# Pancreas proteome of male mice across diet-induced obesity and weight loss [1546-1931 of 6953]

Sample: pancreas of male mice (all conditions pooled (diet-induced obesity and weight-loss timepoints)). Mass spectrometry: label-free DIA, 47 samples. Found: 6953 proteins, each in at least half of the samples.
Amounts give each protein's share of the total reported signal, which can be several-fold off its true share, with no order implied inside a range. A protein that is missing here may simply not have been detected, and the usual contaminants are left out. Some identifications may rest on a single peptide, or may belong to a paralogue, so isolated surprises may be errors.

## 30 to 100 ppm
* Abca7 ATP-binding cassette sub-family A member 7
* Abcf3 ATP-binding cassette sub-family F member 3
* Abhd11 sn-1-specific diacylglycerol lipase ABHD11
* Abhd6 Monoacylglycerol lipase ABHD6
* Ablim2 Actin-binding LIM protein 2
* Abraxas2 BRISC complex subunit Abraxas 2
* Acaa1a 3-ketoacyl-CoA thiolase A, peroxisomal
* Acaca Acetyl-CoA carboxylase 1
* Acot1 Acyl-coenzyme A thioesterase 1
* Acot9 Acyl-coenzyme A thioesterase 9, mitochondrial
* Actr1b Beta-centractin
* Acy1 Aminoacylase-1
* Ada Adenosine deaminase
* Adpgk ADP-dependent glucokinase
* Agpat1 1-acyl-sn-glycerol-3-phosphate acyltransferase alpha
* Aldh16a1 Aldehyde dehydrogenase family 16 member A1
* Aldh5a1 Succinate-semialdehyde dehydrogenase, mitochondrial
* Alg11 GDP-Man:Man(3)GlcNAc(2)-PP-Dol alpha-1,2-mannosyltransferase
* Anxa1 Annexin A1
* Anxa3 Annexin A3
* Ap2b1 AP-2 complex subunit beta
* Ap2m1 AP-2 complex subunit mu
* Ap2s1 AP-2 complex subunit sigma
* Ap3m1 AP-3 complex subunit mu-1
* Apoe Apolipoprotein E
* Apool MICOS complex subunit Mic27
* Aqp1 Aquaporin-1
* Arfgap2 ADP-ribosylation factor GTPase-activating protein 2
* Arfgef3 Brefeldin A-inhibited guanine nucleotide-exchange protein 3
* Arpc1a Actin-related protein 2/3 complex subunit 1A
* Arpc3 Actin-related protein 2/3 complex subunit 3
* Arrb1 Beta-arrestin-1
* Asrgl1 Isoaspartyl peptidase/L-asparaginase
* Atg16l1 Autophagy-related protein 16-1
* Atg3 Ubiquitin-like-conjugating enzyme ATG3
* Atox1 Copper transport protein ATOX1
* Atp2b1 Plasma membrane calcium-transporting ATPase 1
* Atp6v0c V-type proton ATPase 16 kDa proteolipid subunit c
* Atp6v1f V-type proton ATPase subunit F
* Atp6v1g1 V-type proton ATPase subunit G 1
* Atxn10 Ataxin-10
* Atxn2l Ataxin-2-like protein
* B4galt6 Beta-1,4-galactosyltransferase 6
* Babam1 BRISC and BRCA1-A complex member 1
* Baiap2l1 BAR/IMD domain-containing adapter protein 2-like 1
* Bnip1 Vesicle transport protein SEC20
* Bpnt2 Golgi-resident adenosine 3',5'-bisphosphate 3'-phosphatase
* Bub3 Mitotic checkpoint protein BUB3
* C3 Complement C3
* Cab39 Calcium-binding protein 39
* Cacybp Calcyclin-binding protein
* Camk1 Calcium/calmodulin-dependent protein kinase type 1
* Capns1 Calpain small subunit 1
* Cast Calpastatin
* Cat Catalase
* Cbr2 Carbonyl reductase [NADPH] 2
* Ccdc124 Coiled-coil domain-containing protein 124
* Ccdc25 Coiled-coil domain-containing protein 25
* Ccdc47 PAT complex subunit CCDC47
* Cckar Cholecystokinin receptor type A
* Cd36 Platelet glycoprotein 4
* Cep63 Centrosomal protein of 63 kDa
* Ces2e Pyrethroid hydrolase Ces2e
* Chmp2a Charged multivesicular body protein 2a
* Chmp3 Charged multivesicular body protein 3
* Cldn7 Claudin-7
* Cnp 2',3'-cyclic-nucleotide 3'-phosphodiesterase
* Cog3 Conserved oligomeric Golgi complex subunit 3
* Col5a1 Collagen alpha-1(V) chain
* Copg2 Coatomer subunit gamma-2
* Cops5 COP9 signalosome complex subunit 5
* Cops7a COP9 signalosome complex subunit 7a
* Coq8a Atypical kinase COQ8A, mitochondrial
* Coro1a Coronin-1A
* Coro7 Coronin-7
* Cp Ceruloplasmin
* Cpt1a Carnitine O-palmitoyltransferase 1, liver isoform
* Cr1l Complement component receptor 1-like protein
* Cracr2a EF-hand calcium-binding domain-containing protein 4B
* Crip1 Cysteine-rich protein 1
* Crk Adapter molecule crk
* Crkl Crk-like protein
* Crmp1 Dihydropyrimidinase-related protein 1
* Cryz Quinone oxidoreductase
* Csnk1a1 Casein kinase I isoform alpha
* Csnk2a1 Casein kinase II subunit alpha
* Cstf2 Cleavage stimulation factor subunit 2
* Ctnnd1 Catenin delta-1
* Ctsc Dipeptidyl peptidase 1
* Ctsz Cathepsin Z
* Cttn Src substrate cortactin
* Cul1 Cullin-1
* Cul3 Cullin-3
* Cul4b Cullin-4B
* Cxadr Coxsackievirus and adenovirus receptor homolog
* Cyrib CYFIP-related Rac1 interactor B
* Czib CXXC motif containing zinc binding protein
* Ddx19a ATP-dependent RNA helicase DDX19A
* Ddx21 Nucleolar RNA helicase 2
* Dgat1 Diacylglycerol O-acyltransferase 1
* Dhcr7 7-dehydrocholesterol reductase
* Dkc1 H/ACA ribonucleoprotein complex subunit DKC1
* Dnaja3 DnaJ homolog subfamily A member 3, mitochondrial
* Dnm1l Dynamin-1-like protein
* Dpagt1 UDP-N-acetylglucosamine--dolichyl-phosphate N-acetylglucosaminephosphotransferase
* Dpt Dermatopontin
* Dtd1 D-aminoacyl-tRNA deacylase 1
* Dync1i2 Cytoplasmic dynein 1 intermediate chain 2
* Dynll1 Dynein light chain 1, cytoplasmic
* Echdc3 Enoyl-CoA hydratase domain-containing protein 3, mitochondrial
* Ecpas Proteasome adapter and scaffold protein ECM29
* Eea1 Early endosome antigen 1
* Ehd3 EH domain-containing protein 3
* Eif2b2 Translation initiation factor eIF2B subunit beta
* Eif3j1 Eukaryotic translation initiation factor 3 subunit J-A
* Emc3 ER membrane protein complex subunit 3
* Emc4 ER membrane protein complex subunit 4
* Emc6 ER membrane protein complex subunit 6
* Emc7 Endoplasmic reticulum membrane protein complex subunit 7
* Eml2 Echinoderm microtubule-associated protein-like 2
* Entpd1 Ectonucleoside triphosphate diphosphohydrolase 1
* Entpd2 Ectonucleoside triphosphate diphosphohydrolase 2
* Epb41 Protein 4.1
* Eppk1 Epiplakin
* Eps8l2 Epidermal growth factor receptor kinase substrate 8-like protein 2
* Ergic2 Endoplasmic reticulum-Golgi intermediate compartment protein 2
* Erich5 Glutamate-rich protein 5
* Ethe1 Persulfide dioxygenase ETHE1, mitochondrial
* Faf1 FAS-associated factor 1
* FAM120A Constitutive coactivator of PPAR-gamma-like protein 1
* Fam162a Protein FAM162A
* Fech Ferrochelatase, mitochondrial
* Fhip2a FHF complex subunit HOOK interacting protein 2A
* Fhl1 Four and a half LIM domains protein 1
* Fkbp2 Peptidyl-prolyl cis-trans isomerase FKBP2
* Fxn Frataxin, mitochondrial
* Gabarapl1 Gamma-aminobutyric acid receptor-associated protein-like 1
* Galnt7 N-acetylgalactosaminyltransferase 7
* Gclm Glutamate--cysteine ligase regulatory subunit
* Gfer FAD-linked sulfhydryl oxidase ALR
* Ghitm Growth hormone-inducible transmembrane protein
* Gjb1 Gap junction beta-1 protein
* Gls Glutaminase kidney isoform, mitochondrial
* Gmpr2 GMP reductase 2
* Gna13 Guanine nucleotide-binding protein subunit alpha-13
* Gnai1 Guanine nucleotide-binding protein G(i) subunit alpha-1
* Golga2 Golgin subfamily A member 2
* Golt1b Vesicle transport protein GOT1B
* Gosr1 Golgi SNAP receptor complex member 1
* Gpd2 Glycerol-3-phosphate dehydrogenase, mitochondrial
* Gphn Gephyrin
* Gpt2 Alanine aminotransferase 2
* H1-1 Histone H1.1
* H2-Aa H-2 class II histocompatibility antigen, A-U alpha chain
* H2-D1 H-2 class I histocompatibility antigen, D-B alpha chain
* H2ac21 Histone H2A type 2-B
* Hacd3 Very-long-chain (3R)-3-hydroxyacyl-CoA dehydratase 3
* Hmgb2 High mobility group protein B2
* Hmgcl Hydroxymethylglutaryl-CoA lyase, mitochondrial
* Hmgcs1 Hydroxymethylglutaryl-CoA synthase, cytoplasmic
* Hmox2 Heme oxygenase 2
* Hook1 Protein Hook homolog 1
* Hpca Neuron-specific calcium-binding protein hippocalcin
* Hpcal1 Hippocalcin-like protein 1
* Hsd17b11 Estradiol 17-beta-dehydrogenase 11
* Hspb1 Heat shock protein beta-1
* Hsph1 Heat shock protein 105 kDa
* Huwe1 E3 ubiquitin-protein ligase HUWE1
* Ilf2 Interleukin enhancer-binding factor 2
* Ilf3 Interleukin enhancer-binding factor 3
* Inpp1 Inositol polyphosphate 1-phosphatase
* Ipo4 Importin-4
* Irf3 Interferon regulatory factor 3
* Isg15 Ubiquitin-like protein ISG15
* Ist1 IST1 homolog
* Itga6 Integrin alpha-6
* Itih4 Inter alpha-trypsin inhibitor, heavy chain 4
* Iyd Iodotyrosine deiodinase 1
* Jchain Immunoglobulin J chain
* Kcnq1 Potassium voltage-gated channel subfamily KQT member 1
* Kctd12 BTB/POZ domain-containing protein KCTD12
* Khdrbs1 KH domain-containing, RNA-binding, signal transduction-associated protein 1
* Khk Ketohexokinase
* Kif21a Kinesin-like protein KIF21A
* Kpna2 Importin subunit alpha-1
* Krt7 Keratin, type II cytoskeletal 7
* Lama4 Laminin subunit alpha-4
* Lamb2 Laminin subunit beta-2
* Lbh Protein LBH
* Lclat1 Lysocardiolipin acyltransferase 1
* Lin7c Protein lin-7 homolog C
* Lsm2 U6 snRNA-associated Sm-like protein LSm2
* Lsm3 U6 snRNA-associated Sm-like protein LSm3
* Lypla2 Acyl-protein thioesterase 2
* Magoh Protein mago nashi homolog
* Mal2 Protein MAL2
* Map2k1 Dual specificity mitogen-activated protein kinase kinase 1
* Mapk1 Mitogen-activated protein kinase 1
* Mapre2 Microtubule-associated protein RP/EB family member 2
* Matr3 Matrin-3
* Mavs Mitochondrial antiviral-signaling protein
* Mlycd Malonyl-CoA decarboxylase, mitochondrial
* Mon2 Protein MON2 homolog
* Mospd1 Motile sperm domain-containing protein 1
* Mpc2 Mitochondrial pyruvate carrier 2
* Mpst 3-mercaptopyruvate sulfurtransferase
* Msi2 RNA-binding protein Musashi homolog 2
* Mtx2 Metaxin-2
* Myo1b Unconventional myosin-Ib
* Naa15 N-alpha-acetyltransferase 15, NatA auxiliary subunit
* Nampt Nicotinamide phosphoribosyltransferase
* Nanp N-acylneuraminate-9-phosphatase
* Ndufs6 NADH dehydrogenase [ubiquinone] iron-sulfur protein 6, mitochondrial
* Necap2 Adaptin ear-binding coat-associated protein 2
* Nedd8 Ubiquitin-like protein NEDD8
* Nhsl3 NHS-like protein 3
* Niban2 Protein Niban 2
* Nit1 Deaminated glutathione amidase
* Nit2 Omega-amidase NIT2
* Nme3 Nucleoside diphosphate kinase 3
* Nmral1 NmrA-like family domain-containing protein 1
* Nob1 RNA-binding protein NOB1
* Nras GTPase NRas
* Nrdc Nardilysin
* Nsun2 RNA cytosine C(5)-methyltransferase NSUN2
* Nt5c 5'(3')-deoxyribonucleotidase, cytosolic type
* Nudcd1 NudC domain-containing protein 1
* Nudt21 Cleavage and polyadenylation specificity factor subunit 5
* Numa1 Nuclear mitotic apparatus protein 1
* Nutf2 Nuclear transport factor 2
* P01864 Ig gamma-2A chain C region secreted form
* Pawr PRKC apoptosis WT1 regulator protein
* Pcyt2 Ethanolamine-phosphate cytidylyltransferase
* Pdhx Pyruvate dehydrogenase protein X component, mitochondrial
* Phf10 PHD finger protein 10
* Pi4ka Phosphatidylinositol 4-kinase alpha
* Pik3c3 Phosphatidylinositol 3-kinase catalytic subunit type 3
* Plaa Phospholipase A-2-activating protein
* Plcd1 1-phosphatidylinositol 4,5-bisphosphate phosphodiesterase delta-1
* Plvap Plasmalemma vesicle-associated protein
* Pmm1 Phosphomannomutase 1
* Pmpca Mitochondrial-processing peptidase subunit alpha
* Pnpo Pyridoxine-5'-phosphate oxidase
* Poldip2 Polymerase delta-interacting protein 2
* Ppp2r2a Serine/threonine-protein phosphatase 2A 55 kDa regulatory subunit B alpha isoform
* Ppp3ca Protein phosphatase 3 catalytic subunit alpha
* Ppp3r1 Calcineurin subunit B type 1
* Prmt1 Protein arginine N-methyltransferase 1
* Prpf8 Pre-mRNA-processing-splicing factor 8
* Prps2 Ribose-phosphate pyrophosphokinase 2
* Prpsap1 Phosphoribosyl pyrophosphate synthase-associated protein 1
* Prrc2c Protein PRRC2C
* Psme2 Proteasome activator complex subunit 2
* Psme3 Proteasome activator complex subunit 3
* Ptges3 Prostaglandin E synthase 3
* Puf60 Poly(U)-binding-splicing factor PUF60
* Pus7 Pseudouridylate synthase 7 homolog
* Pycard Apoptosis-associated speck-like protein containing a CARD
* Q9CPS8 Small membrane A-kinase anchor protein
* Qpct Glutaminyl-peptide cyclotransferase
* Rab21 Ras-related protein Rab-21
* Rab5b Ras-related protein Rab-5B
* Rab9a Ras-related protein Rab-9A
* Rabl6 Rab-like protein 6
* Rai14 Ankycorbin
* Rala Ras-related protein Ral-A
* Rangap1 Ran GTPase-activating protein 1
* Rap1b Ras-related protein Rap-1b
* Rap1gap Rap1 GTPase-activating protein 1
* Rbm39 RNA-binding protein 39
* Rbm47 RNA-binding protein 47
* Rbm8a RNA-binding protein 8A
* Rbx1 E3 ubiquitin-protein ligase RBX1
* Rgn Regucalcin
* Rheb GTP-binding protein Rheb
* Rhog Rho-related GTP-binding protein RhoG
* Rnps1 RNA-binding protein with serine-rich domain 1
* Rps6ka1 Ribosomal protein S6 kinase alpha-1
* Rps6kb1 Ribosomal protein S6 kinase beta-1
* Rras2 Ras-related protein R-Ras2
* Rwdd4 RWD domain-containing protein 4
* S100a11 Protein S100-A11
* Sar1a Small COPII coat GTPase SAR1A
* Scfd2 Sec1 family domain-containing protein 2
* Scg3 Secretogranin-3
* Scp2 Sterol carrier protein 2
* Sec14l4 SEC14-like protein 4
* Sec24a Protein transport protein Sec24A
* Selenos Selenoprotein S
* Sema4d Semaphorin-4D
* Sephs1 Selenide, water dikinase 1
* Septin2 Septin-2
* Serpinh1 Serpin H1
* Sf3b1 Splicing factor 3B subunit 1
* Sf3b3 Splicing factor 3B subunit 3
* Sfxn2 Sideroflexin-2
* Sgpl1 Sphingosine-1-phosphate lyase 1
* Sh3kbp1 SH3 domain-containing kinase-binding protein 1
* Shmt1 Serine hydroxymethyltransferase, cytosolic
* Shtn1 Shootin-1
* Sigmar1 Sigma non-opioid intracellular receptor 1
* Sirt2 NAD-dependent protein deacetylase sirtuin-2
* Skic8 Superkiller complex protein 8
* Slc25a45 Solute carrier family 25 member 45
* Slc38a5 Sodium-coupled neutral amino acid transporter 5
* Slc39a7 Zinc transporter SLC39A7
* Slc4a1 Band 3 anion transport protein
* Slc4a2 Anion exchange protein 2
* Slc6a9 Sodium- and chloride-dependent glycine transporter 1
* Smpd2 Sphingomyelin phosphodiesterase 2
* Snap23 Synaptosomal-associated protein 23
* Snrpa U1 small nuclear ribonucleoprotein A
* Snrpd1 Small nuclear ribonucleoprotein Sm D1
* Sntb2 Beta-2-syntrophin
* Snx5 Sorting nexin-5
* Snx9 Sorting nexin-9
* Spink1 Serine protease inhibitor Kazal-type 1
* Srrm2 Serine/arginine repetitive matrix protein 2
* Ssbp1 Single-stranded DNA-binding protein, mitochondrial
* Stk24 Serine/threonine-protein kinase 24
* Strap Serine-threonine kinase receptor-associated protein
* Stx12 Syntaxin-12
* Stx7 Syntaxin-7
* Sypl1 Synaptophysin-like protein 1
* Sytl1 Synaptotagmin-like protein 1
* Tbcb Tubulin-folding cofactor B
* Tdrd3 Tudor domain-containing protein 3
* Teddm1a Transmembrane epididymal protein 1A
* Tfam Transcription factor A, mitochondrial
* Timm44 Mitochondrial import inner membrane translocase subunit TIM44
* Timm50 Mitochondrial import inner membrane translocase subunit TIM50
* Timmdc1 Complex I assembly factor TIMMDC1, mitochondrial
* Tinagl1 Tubulointerstitial nephritis antigen-like
* Tjp1 Tight junction protein 1
* Tln2 Talin-2
* Tlr13 Toll-like receptor 13
* Tma7 Translation machinery-associated protein 7
* Tmem165 Putative divalent cation/proton antiporter TMEM165
* Tmod3 Tropomodulin-3
* Tmtc3 Protein O-mannosyl-transferase TMTC3
* Tmx2 Thioredoxin-related transmembrane protein 2
* Tollip Toll-interacting protein
* Tomm40 Mitochondrial import receptor subunit TOM40 homolog
* Tomm70 Mitochondrial import receptor subunit TOM70
* Top1 DNA topoisomerase 1
* Tpp2 Tripeptidyl-peptidase 2
* Tra2b Transformer-2 protein homolog beta
* Trabd TraB domain-containing protein
* Trap1 Heat shock protein 75 kDa, mitochondrial
* Trappc3 Trafficking protein particle complex subunit 3
* Trim25 E3 ubiquitin/ISG15 ligase TRIM25
* Ttc39a Tetratricopeptide repeat protein 39A
* Ttll12 Tubulin--tyrosine ligase-like protein 12
* Tubb2a Tubulin beta-2A chain
* Txndc12 Thioredoxin domain-containing protein 12
* Uba3 NEDD8-activating enzyme E1 catalytic subunit
* Ube2d3 Ubiquitin-conjugating enzyme E2 D3
* Ube2j1 Ubiquitin-conjugating enzyme E2 J1
* Ubl5 Ubiquitin-like protein 5
* Ubqln2 Ubiquilin-2
* Ubtf Nucleolar transcription factor 1
* Ubxn4 UBX domain-containing protein 4
* Umps Uridine 5'-monophosphate synthase
* Urah 5-hydroxyisourate hydrolase
* Use1 Vesicle transport protein USE1
* Usp15 Ubiquitin carboxyl-terminal hydrolase 15
* Vac14 Protein VAC14 homolog
* Vamp2 Vesicle-associated membrane protein 2
* Vamp3 Vesicle-associated membrane protein 3
* Vps13c Intermembrane lipid transfer protein VPS13C
* Vps29 Vacuolar protein sorting-associated protein 29
* Vps33a Vacuolar protein sorting-associated protein 33A
* Vps36 Vacuolar protein-sorting-associated protein 36
* Vps4b Vacuolar protein sorting-associated protein 4B
* Wbp2 WW domain-binding protein 2
* Wfs1 Wolframin
* Xpnpep1 Xaa-Pro aminopeptidase 1
* Xpo1 Exportin-1
* Xpo7 Exportin-7
* Xpot Exportin-T
* Yes1 Tyrosine-protein kinase Yes
* Yipf3 Protein YIPF3
* Ykt6 Synaptobrevin homolog YKT6
* Zmpste24 CAAX prenyl protease 1 homolog
* Znf207 BUB3-interacting and GLEBS motif-containing protein ZNF207
* Znf706 Zinc finger protein 706